Oryza sativa Os05g0555800, Os05g0555800 protein

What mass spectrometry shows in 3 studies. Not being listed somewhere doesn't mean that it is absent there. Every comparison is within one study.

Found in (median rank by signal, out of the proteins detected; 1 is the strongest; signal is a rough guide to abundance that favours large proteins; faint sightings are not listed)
• seed [rank 430 of 6000 (1 study)]
• leaf [rank 1200 of 7800 (3 studies, 1000 to 6900)]

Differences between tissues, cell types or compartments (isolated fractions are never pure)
• seed vs leaf — Oryza sativa — 3.5x higher (n=3)